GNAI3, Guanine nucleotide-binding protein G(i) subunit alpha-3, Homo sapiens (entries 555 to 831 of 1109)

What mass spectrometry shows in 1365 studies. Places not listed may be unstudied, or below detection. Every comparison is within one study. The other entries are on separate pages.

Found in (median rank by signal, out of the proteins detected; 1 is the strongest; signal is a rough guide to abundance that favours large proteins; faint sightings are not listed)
cerebral cortex: no. 2200 of 5500 (5 studies, 870 to 3400)
Hs 578T cells: no. 2200 of 5600 (2 studies, 960 to 3500)
OCI-AML5 cells: no. 2300 of 5900 (1 study)
myocardium: no. 2300 of 6000 (1 study)
nasal epithelium ALI culture: no. 1900 of 4300 (1 study)
Mono-Mac-6 cells: no. 2300 of 6000 (1 study)
alveolar type 2 epithelial cells: no. 1500 of 2600 (1 study)
luminal progenitor cells: no. 2300 of 5800 (1 study)
PLB-985 cells: no. 2300 of 5900 (1 study)
U937 cells: no. 2200 of 5400 (6 studies, 1700 to 2600)
aortic smooth muscle cells: no. 2200 of 5300 (1 study)
activated CD4+ T cells: no. 1800 of 3400 (1 study)
hepatocyte spheroids: no. 1700 of 3200 (3 studies, 1400 to 1700)
QH cells: no. 1800 of 3500 (1 study)
PL-21 cells: no. 2300 of 5700 (1 study)
skin-derived mast cells: no. 1900 of 4100 (1 study)
LN-229 cells: no. 1600 of 2900 (1 study)
Capan-2 cells: no. 1800 of 3700 (2 studies, 1400 to 2200)
Kasumi-1 cells: no. 2300 of 5900 (1 study)
thymus: no. 1700 of 3100 (1 study)
paraganglioma: no. 1800 of 3500 (1 study)
MO3.13 cells: no. 1400 of 2200 (2 studies, 690 to 2200)
organotypic epidermis: no. 2500 of 6700 (1 study)
small airway: no. 1600 of 2600 (1 study)
CFPAC-1 cells: no. 1500 of 2300 (1 study)
nasal mucosa: no. 1900 of 4000 (1 study)
SeAx cells: no. 1800 of 3500 (1 study)
hematopoietic stem cells: no. 1800 of 3500 (1 study)
hippocampus: no. 2100 of 4800 (3 studies, 1700 to 2300)
A375 cells: no. 2400 of 5900 (14 studies, middle half 1600 to 2600)
SD-1 cells: no. 2300 of 5700 (1 study)
bronchial epithelial cells (Homo sapiens with Severe acute respiratory syndrome-related coronavirus): no. 2300 of 5400 (1 study)
peripheral blood leukocytes: no. 2000 of 4100 (1 study)
WPMY-1 cells: no. 1700 of 3100 (1 study)
bone marrow mesenchymal stromal cells: no. 2200 of 4800 (2 studies, 820 to 3500)
pelvis bone marrow: no. 2300 of 5500 (1 study)
MOLT-4 cells: no. 2300 of 5600 (2 studies, 1700 to 2900)
WM-266-4 cells: no. 1600 of 2500 (1 study)
A549-hACE2 cells (Homo sapiens with Severe acute respiratory syndrome coronavirus 2): no. 2600 of 6700 (1 study)
A549-ACE2 cells (Homo sapiens with Severe acute respiratory syndrome-related coronavirus): no. 2400 of 5700 (1 study)
SK-MEL-28 cells: no. 2600 of 7000 (2 studies, 2000 to 3300)
double-positive cells: no. 2400 of 5800 (1 study)
neurons: no. 2400 of 5800 (1 study)
BJ-5ta cells: no. 2500 of 6400 (1 study)
myotubes: no. 2200 of 4800 (1 study)
hepatocytes: no. 1900 of 3500 (7 studies, 1500 to 2500)
A549-hACE2 cells: no. 2600 of 6700 (1 study)
ML-2 cells: no. 2400 of 5800 (1 study)
adipocytes: no. 1800 of 3000 (1 study)
HSMM-C3 cells: no. 2100 of 4100 (1 study)
SiHa cells (Homo sapiens with Human papillomavirus type 16): no. 2000 of 3900 (1 study)
H1975 cells: no. 1800 of 3000 (1 study)
breast cell lines: no. 1600 of 2300 (1 study)
PC-3 cells: no. 2400 of 5800 (8 studies, middle half 2100 to 3600)
blastocyst: no. 2400 of 5800 (1 study)
germinal vesicle oocytes: no. 2500 of 6000 (1 study)
TT cells: no. 2900 of 8100 (1 study)
articular chondrocytes: no. 2800 of 7200 (1 study)
KBM-7 cells: no. 2800 of 7500 (1 study)
NB4 cells: no. 2300 of 4900 (2 studies, 2200 to 2400)
dermal microvascular endothelial cells: no. 2700 of 6700 (2 studies, 1200 to 4100)
SKM-1 cells: no. 2500 of 6000 (1 study)
Caco-2 cells: no. 2200 of 4500 (3 studies, 1800 to 2600)
myoblasts: no. 1900 of 3400 (1 study)
HepaRG cells: no. 1600 of 2400 (1 study)
SIG-M5 cells: no. 2500 of 5800 (1 study)
honeycomb cyst airway: no. 2000 of 3500 (1 study)
ABC-1 cells: no. 1900 of 3300 (1 study)
LNCaP AI cells: no. 2700 of 6700 (1 study)
HEK293T cells (Homo sapiens with Severe acute respiratory syndrome coronavirus 2): no. 2400 of 5200 (1 study)
epithelium overlying fibroblastic foci: no. 1700 of 2500 (1 study)
telencephalic organoids: no. 2500 of 5900 (1 study)
SK-BR-3 cells: no. 2200 of 4500 (2 studies, 1500 to 2900)
bronchial epithelial cells (Homo sapiens with Severe acute respiratory syndrome coronavirus 2): no. 2400 of 5400 (1 study)
H226 cells: no. 1900 of 3100 (1 study)
synovial membrane: no. 2800 of 7000 (1 study)
cortical organoids: no. 2300 of 4900 (4 studies, 660 to 2600)
SNU-C5 cells (Homo sapiens with Escherichia coli): no. 3200 of 9100 (1 study)
MM.1S cells: no. 2500 of 5600 (8 studies, middle half 2100 to 2900)
H4 cells: no. 2400 of 5100 (1 study)
pancreatic tumor: no. 2900 of 7600 (3 studies, 920 to 3200)
A549-ACE2 cells (Homo sapiens with Severe acute respiratory syndrome coronavirus 2): no. 2500 of 5700 (3 studies, 2500 to 4200)
AMO-1 cells: no. 2500 of 5300 (1 study)
OPM-2 cells: no. 3100 of 8100 (1 study)
myoblasts (Homo sapiens with Zika virus): no. 1900 of 3300 (1 study)
hippocampal graft (Homo sapiens with Mus musculus): no. 3000 of 7600 (1 study)
EOL-1 cells: no. 2600 of 5900 (1 study)
OKF6/TERT1 cells: no. 2200 of 4100 (1 study)
bronchial epithelial cells: no. 2500 of 5500 (1 study)
A549-ACE2 cells: no. 2600 of 5700 (3 studies, 2600 to 4100)
imBMEP-A cells: no. 2000 of 3500 (1 study)
SGBS preadipocytes: no. 1800 of 2600 (1 study)
sensorimotor cortex: no. 2000 of 3200 (1 study)
RPE1 cells: no. 2500 of 5100 (2 studies, 2200 to 2700)
C-28/I2 cells: no. 2200 of 3800 (1 study)
left ventricle: no. 2900 of 6700 (2 studies, 2500 to 3200)
middle temporal gyrus: no. 2000 of 3200 (1 study)
HaCaT cells (Homo sapiens with Human alphaherpesvirus 1): no. 2700 of 5800 (1 study)
GSC456 glioblastoma stem cells: no. 2900 of 7000 (1 study)
jejunal enterocytes: no. 2800 of 6200 (1 study)
N/TERT keratinocytes: no. 2400 of 4700 (1 study)
MM6 cells: no. 2700 of 5900 (1 study)
HCCLM3 cells: no. 2700 of 5800 (1 study)
AsPC-1 cells: no. 2900 of 6700 (1 study)
right atrial appendage: no. 2200 of 3900 (1 study)
embryoid bodies: no. 3100 of 7200 (1 study)
internal thoracic artery endothelial cells: no. 2000 of 3000 (1 study)
stem cell-derived islets: no. 2500 of 4700 (1 study)
RS4;11 cells: no. 2800 of 5800 (1 study)
KG-1a cells: no. 2800 of 6000 (1 study)
1BR3-hTERT cells: no. 3100 of 7400 (1 study)
valve interstitial cells: no. 3200 of 7600 (1 study)
SNU-C5 cells: no. 3300 of 8000 (1 study)
WaGa cells (Homo sapiens with Merkel cell polyomavirus): no. 2400 of 4200 (1 study)
spleen: no. 2100 of 3200 (1 study)
RH36 cells: no. 2400 of 4300 (1 study)
skull bone marrow: no. 2400 of 4300 (1 study)
ovarian carcinoma: no. 2500 of 4400 (1 study)
synovial fibroblasts: no. 2900 of 6000 (1 study)
ChiPS4 cells: no. 2300 of 3900 (1 study)
MKL-1 cells (Homo sapiens with Merkel cell polyomavirus): no. 2300 of 3900 (1 study)
BT-549 cells: no. 2900 of 5900 (4 studies, 920 to 3700)
foreskin fibroblasts: no. 3200 of 7200 (1 study)
Huh7 cells (Homo sapiens with SARS coronavirus): no. 3000 of 6500 (1 study)
C3A cells: no. 2200 of 3400 (1 study)
cervical squamous cell carcinoma cells: no. 3000 of 6300 (1 study)
iPSC-derived myoblasts: no. 2900 of 5700 (1 study)
KG-1 cells: no. 3000 of 6000 (1 study)
heart left ventricle: no. 2800 of 5300 (2 studies, 1500 to 4200)
fibroblasts (Homo sapiens with human cytomegalovirus): no. 3100 of 6600 (1 study)
anterior lens capsule: no. 2800 of 5500 (1 study)
Burkitt lymphoma tumor: no. 2700 of 4900 (1 study)
pancreatic cancer cell lines: no. 2300 of 3500 (1 study)
iPSC-derived neuronal cells: no. 3400 of 7600 (1 study)
Panc 10.05 cells: no. 2900 of 5500 (1 study)
platelets: no. 2300 of 3500 (4 studies, 1200 to 2500)
ovarian clear cell carcinoma cells: no. 3100 of 6100 (1 study)
MCF7 and T47D cells: no. 3400 of 7400 (1 study)
vertebra bone marrow: no. 2900 of 5400 (1 study)
cancer cell lines: no. 3300 of 6900 (2 studies, 1600 to 5100)
RC-K8 cells: no. 3600 of 7800 (1 study)
HLE-B3 cells: no. 2700 of 4600 (1 study)
SW1990 cells: no. 3400 of 7000 (1 study)
LM2 cells: no. 3500 of 7400 (1 study)
tumor: no. 3200 of 6200 (1 study)
A549 cells (Homo sapiens with Simian adenovirus Y25 with Severe acute respiratory syndrome coronavirus 2): no. 3200 of 6400 (1 study)
KMS-34 cells: no. 2800 of 4700 (1 study)
bone marrow mesenchymal stem cells: no. 3100 of 5500 (2 studies, 2200 to 4000)
T-ALL cells: no. 2800 of 4800 (2 studies, 1400 to 4300)
naive pluripotent stem cells: no. 2700 of 4300 (1 study)
hESC-derived organoids: no. 3500 of 7200 (1 study)
temporal artery: no. 2700 of 4200 (1 study)
HEK293A cells: no. 2700 of 4400 (1 study)
A-498 cells: no. 3600 of 7400 (1 study)
pancreatic neuroendocrine neoplasm: no. 3500 of 7000 (1 study)
RPMI-8226 cells: no. 3300 of 6200 (2 studies, 3200 to 3500)
interventricular septum: no. 3100 of 5400 (1 study)
stem cell-derived cerebral organoids: no. 3200 of 5600 (1 study)
tumor pericytes: no. 3200 of 5600 (1 study)
SNU-423 cells: no. 3500 of 6600 (1 study)
occipital artery: no. 2800 of 4200 (1 study)
CD34+ hematopoietic stem/progenitor cells: no. 3600 of 7000 (1 study)
Hep3B2.1-7 cells: no. 3500 of 6600 (1 study)
BEAS-2B cells: no. 3100 of 5100 (2 studies, 1300 to 4900)
THP-1 macrophages (Homo sapiens with Vaccinia virus): no. 3700 of 7200 (1 study)
pleura: no. 3300 of 5500 (1 study)
HEL92.1.7 cells: no. 3400 of 5800 (1 study)
dental pulp stem cells: no. 3000 of 4400 (1 study)
OCI-Ly1 cells: no. 4100 of 7900 (1 study)
NALM-6 cells: no. 4100 of 8100 (1 study)
pancreatic cancer cells: no. 3700 of 6300 (3 studies, 2600 to 3700)
SET-2 cells: no. 3600 of 5900 (1 study)
KM12SM cells: no. 3800 of 6700 (1 study)
iPSC-derived retinal pigment epithelium: no. 4100 of 7600 (1 study)
PNT1A cells: no. 3400 of 5300 (1 study)
dermal lymphatic endothelial cells: no. 3200 of 4600 (1 study)
ME-1 cells: no. 3600 of 5800 (1 study)
TIG-3 cells: no. 3900 of 6700 (1 study)
left atrium: no. 3500 of 5300 (1 study)
Huh7 cells (Homo sapiens with MERS coronavirus): no. 4000 of 6900 (1 study)
MRC-5 cells: no. 3700 of 5900 (1 study)
KM12C cells: no. 4000 of 6800 (1 study)
NCI-H929 cells: no. 4500 of 8500 (1 study)
MD55A3 cells: no. 4400 of 7700 (1 study)
MRC-5 cells (Homo sapiens with Simian adenovirus Y25 with Severe acute respiratory syndrome coronavirus 2): no. 3900 of 5900 (1 study)
giant cell tumor of bone cells: no. 4400 of 7000 (1 study)
renal proximal tubular epithelial cells (Homo sapiens with BK polyomavirus): no. 4600 of 7500 (1 study)
2-cell embryo: no. 4100 of 6100 (1 study)
renal proximal tubular epithelial cells: no. 4700 of 7500 (1 study)
JJN-3 cells: no. 5000 of 8400 (1 study)
mesangial cells: no. 4500 of 6800 (1 study)
osteosarcoma cells: no. 4600 of 7100 (1 study)
osteoblasts: no. 4600 of 7100 (1 study)
fibroblasts (Homo sapiens with Human betaherpesvirus 5): no. 4600 of 6900 (1 study)
D283 Med cells: no. 5500 of 9600 (1 study)
fibroblasts (Homo sapiens with Murine respirovirus): no. 4900 of 7300 (1 study)
MEL202 R625G-DEG cells: no. 5100 of 7900 (1 study)
urothelial cells: no. 5200 of 7500 (1 study)
HFFF-TERT fibroblasts (Homo sapiens with Human betaherpesvirus 5): no. 5300 of 7800 (1 study)

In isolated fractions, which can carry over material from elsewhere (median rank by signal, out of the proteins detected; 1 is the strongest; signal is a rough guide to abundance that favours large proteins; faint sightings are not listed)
neuroblastoma xenograft, plasma membrane: no. 43 of 4300 (1 study)
Ewing sarcoma xenograft tumors, plasma membrane (Homo sapiens with Mus musculus): no. 30 of 1800 (1 study)
Jurkat cells, SMA-resistant membranes: no. 35 of 1500 (1 study)
NBL-S cells, plasma membrane: no. 83 of 4800 (1 study)
SH-SY5Y cells, plasma membrane: no. 100 of 4600 (1 study)
ARPE-19 cells, early endosomes: no. 78 of 2600 (1 study)
NLF cells, plasma membrane: no. 110 of 4300 (1 study)
K562 cells, mitochondria insoluble fraction: no. 84 of 2700 (1 study)
IMR-5 cells, plasma membrane: no. 110 of 4500 (1 study)
MT-2 cells, extracellular vesicles (Homo sapiens with human T-lymphotropic virus 1): no. 42 of 570 (1 study)
lung adenocarcinoma cell lines, membranes: no. 90 of 2200 (1 study)
HL-60 cells, SMA-resistant membranes: no. 73 of 1400 (1 study)
COLO 205 cells, extracellular vesicles: no. 92 of 2100 (1 study)
P493-6 cells, membranes: no. 110 of 2700 (1 study)
Kelly cells, plasma membrane: no. 130 of 3400 (1 study)
middle frontal gyrus, membranes: no. 95 of 1700 (1 study)
KG-1a cells, SMA-resistant membranes: no. 120 of 2700 (1 study)
brain, extracellular vesicles: no. 120 of 2400 (2 studies, 52 to 190)
SH-SY5Y cells, mitochondria: no. 130 of 3000 (1 study)
NB-EBC1 cells, plasma membrane: no. 180 of 5000 (1 study)
SK-N-BE(2)-C cells, plasma membrane: no. 190 of 4900 (1 study)
K562 cells, SMA-resistant membranes: no. 73 of 710 (1 study)
NALM-6 cells, SMA-resistant membranes: no. 66 of 580 (1 study)
foreskin fibroblasts, nucleus: no. 190 of 4500 (1 study)
HT-29 cells, extracellular vesicles: no. 140 of 2300 (1 study)
ARPE-19 cells, late endosomes: no. 150 of 2400 (1 study)
vascular smooth muscle cells, extracellular vesicles: no. 190 of 3900 (1 study)
nasal epithelial cells, mucus: no. 190 of 4000 (1 study)
iPSC-derived astrocytes, extracellular vesicles: no. 190 of 3600 (1 study)
iPSC-derived astrocytes, extracellular vesicles (Homo sapiens with JC polyomavirus): no. 190 of 3600 (1 study)
SH-SY5Y cells, cell surface: no. 160 of 2300 (1 study)
HEK293T cells, lysosomes: no. 180 of 2700 (1 study)
HUVEC, extracellular vesicles (Homo sapiens with Zika virus): no. 87 of 660 (1 study)
MCF-12F cells, mitochondria: no. 160 of 2100 (1 study)
U2OS cells, mitochondrial membranes: no. 210 of 3600 (1 study)
regulatory T cells, extracellular vesicles: no. 100 of 840 (1 study)
SK-N-AS cells, plasma membrane: no. 240 of 4400 (1 study)
ARPE-19 cells, extracellular vesicles: no. 160 of 1700 (1 study)
SK-OV-3 cells, extracellular vesicles: no. 130 of 1200 (1 study)
glioma cells, extracellular vesicles: no. 120 of 980 (1 study)
bronchial epithelial cells, mucus: no. 250 of 4000 (1 study)
MOLM-14 cells, extracellular vesicles: no. 210 of 2800 (1 study)
SW480 cells, extracellular vesicles: no. 160 of 1600 (2 studies, 130 to 200)
C91/PL cells, virions (Homo sapiens with Human T-lymphotropic virus 1): no. 190 of 2100 (1 study)
lung, extracellular vesicles: no. 180 of 1800 (1 study)
HIPEC cells, extracellular vesicles: no. 190 of 2200 (1 study)
MDA-MB-231 cells, extracellular vesicles: no. 180 of 1800 (6 studies, 86 to 520)
K562 cells, extracellular vesicles: no. 170 of 1700 (2 studies, 110 to 240)
HEK293T cells, microsomes: no. 340 of 6400 (1 study)
HEK293 cells, exported nanoparticle-condensate complexes: no. 220 of 2500 (1 study)
NCCIT cells, membranes: no. 280 of 3400 (1 study)
U2OS cells, mitochondria-enriched membranes: no. 300 of 3900 (1 study)
CD4+ T cells, extracellular vesicles: no. 150 of 1000 (1 study)
kidney organoids, cell surface: no. 90 of 350 (1 study)
HCT116 cells, extracellular vesicles: no. 170 of 1200 (2 studies, 86 to 260)
glioblastoma cells, mitochondria-associated membranes: no. 420 of 7500 (1 study)
natural killer cells, extracellular vesicles: no. 130 of 700 (1 study)
MCF10A cells, extracellular vesicles: no. 160 of 1000 (3 studies, 70 to 180)
HUVEC, extracellular matrix deposit: no. 210 of 1700 (1 study)
Expi293F cells, extracellular vesicles: no. 280 of 2900 (1 study)
dermal fibroblasts, extracellular matrix: no. 210 of 1400 (1 study)
amniotic fluid, extracellular vesicles: no. 320 of 3400 (3 studies, 200 to 590)
NGP cells, plasma membrane: no. 410 of 5500 (1 study)
HEK293T cells, extracellular vesicles: no. 260 of 2100 (3 studies, 260 to 430)
HEK293F cells, nucleus: no. 400 of 5100 (1 study)
urine, extracellular vesicles: no. 190 of 1100 (7 studies, 41 to 740)
T cells, extracellular vesicles: no. 130 of 560 (1 study)
HIPEC cells, extracellular vesicles (Homo sapiens with Human betaherpesvirus 5): no. 280 of 2300 (1 study)
virions (Zaire ebolavirus with Homo sapiens): no. 330 of 3300 (1 study)
LAPC-4 cells, extracellular vesicles: no. 440 of 5600 (1 study)
rhabdomyosarcoma cells, membranes: no. 400 of 4500 (1 study)
CD8+ T cells, extracellular vesicles: no. 140 of 580 (1 study)
trophectoderm stem cells, extracellular vesicles: no. 280 of 2300 (1 study)
seminal plasma, extracellular vesicles: no. 280 of 2200 (1 study)
MCF-7 cells, extracellular vesicles: no. 270 of 2100 (3 studies, 200 to 600)
primary NK cells, extracellular vesicles: no. 250 of 1700 (1 study)
PLB-985 cells, extracellular vesicles (Homo sapiens with Aspergillus fumigatus): no. 240 of 1500 (1 study)
A3.01 cells, extracellular vesicles: no. 170 of 770 (1 study)